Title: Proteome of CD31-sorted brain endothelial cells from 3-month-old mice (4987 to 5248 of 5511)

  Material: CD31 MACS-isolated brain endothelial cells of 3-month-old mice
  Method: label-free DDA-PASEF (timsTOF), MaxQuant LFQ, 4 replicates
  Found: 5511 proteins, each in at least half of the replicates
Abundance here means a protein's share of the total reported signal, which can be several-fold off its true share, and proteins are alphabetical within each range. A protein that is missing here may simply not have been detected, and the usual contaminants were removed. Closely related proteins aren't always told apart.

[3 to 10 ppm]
  Aacs
  Aamdc
  Aar2
  Aatf
  Abcd2
  Acbd6
  Actl6b
  Actr5
  Adarb1
  Adck5
  Aif1
  Akt2
  Alcam
  Aldh1b1
  Anapc11
  Ankrd17
  Antxr1
  Arap2
  Arhgef18
  Armc6
  Armcx3
  Asap1
  Atpaf1
  Atpaf2
  Avl9
  Bcas1
  Bnip3
  Brd9
  Brsk2
  Cacna2d3
  Cadm4
  Calcoco1
  Capn5
  Cc2d1a
  Ccdc102a
  Ccdc124
  Ccdc136
  Ccdc50
  Ccdc88a
  Ccs
  Cdk12
  Chmp7
  Cib1
  Clcn2
  Clcn4
  Clec2l
  Clk3
  Cma1
  Cnot11
  Cog6
  Cops7b
  Cops9
  Crtc1
  Csnk1g1
  Ctnnd2
  Cxxc1
  Cygb
  Cyld
  Cyp4f16
  Cyth1
  D2hgdh
  Ddhd1
  Ddx27
  Ddx55
  Dennd11
  Dmxl1
  Dmxl2
  Dolk
  Dop1a
  Dync2li1
  Ears2
  Edc3
  Ehbp1
  Elapor2
  Elavl3
  Enpp6
  Fam171a1
  Fam234b
  Fam76b
  Farp2
  Fbxo21
  Fbxo4
  Fbxo41
  Fdft1
  Fsd1
  Fyttd1
  Gabbr2
  Gabrg2
  Gadd45gip1
  Gale
  Garem1
  Gdpgp1
  Gemin5
  Gfod1
  Ggct
  Ghitm
  Gjb1
  Gmpr
  Gpm6b
  Gpr37l1
  Gramd1b
  Gtf2h2
  Gxylt1
  Hap1
  Hectd4
  Hhatl
  Hspa14
  Hycc2
  Ift140
  Igsf21
  Inmt
  Ints11
  Ints15
  Ip6k1
  Itga8
  Kbtbd2
  Kif21a
  Kl
  Lamc3
  Ldhd
  Ldlr
  Lhpp
  Lrrc1
  Lrrc8d
  Lsm1
  Map3k4
  Map7d2
  Mapkap1
  Mcl1
  Med23
  Mepce
  Mgrn1
  Micall1
  Mideas
  Mkln1
  Mroh1
  Mrps24
  Msto1
  Mturn
  Mug1
  Nacad
  Nckipsd
  Ncor2
  Ndel1
  Nexn
  Nfat5
  Nol6
  Nrbp2
  Nsrp1
  Ntmt1
  Nup50
  Nwd2
  Odad2
  Opalin
  Pak3
  Pbx1
  Pcdh1
  Pcm1
  Pcyt2
  Pde4a
  Phactr1
  Phyhip
  Pi4kb
  Pick1
  Pip5k1a
  Plekha5
  Polr2k
  Pomc
  Ppp1r16a
  Ppp1r1a
  Ppp6r2
  Prex2
  Prkci
  Prrc2b
  Ptprj
  Uncharacterized protein C1orf50 homolog (Q5EBG8)
  Protein C1orf43 homolog (Q8R092)
  Rab11a
  Rab28
  Rab43
  Rabggta
  Rad50
  Rap1gap2
  Raph1
  Rasa3
  Rasgrf1
  Rasgrf2
  Rbck1
  Rbm7
  Reep2
  Retnlg
  Rfc4
  Rilpl1
  Rin1
  Riox1
  Rnf113a2
  Rnf2
  Rpap1
  Sap30l
  Sarm1
  Serpina1c/Serpina1a
  Setd1a
  Sfn
  Sgip1
  Sh2b1
  Sh2d3c
  Slc25a27
  Slc4a1ap
  Slc50a1
  Slc7a2
  Slc8a2
  Smarcad1
  Smg9
  Sms
  Snx16
  Sorcs2
  Spon1
  Sptbn2
  Stard4
  Stard5
  Strip2
  Syk
  Tab1
  Tango2
  Tbc1d24
  Tbck
  Tbl3
  Tcf25
  Tcp11l1
  Tenm2
  Tie1
  Timm17a
  Tle5
  Tmco3
  Tmem120a
  Tmem143
  Tmem41b
  Tmem62
  Tmem67
  Toe1
  Trmt6
  Trpm3
  Trpm4
  Ttc19
  Ubac2
  Uckl1
  Urb1
  Usp54
  Usp8
  Utp20
  Vps41
  Was
  Wasf1
  Wdr33
  Wdr41
  Wwox
  Yju2
  Zfyve21
  Zfyve9
  Zmynd11
  Znf787
  Znrf2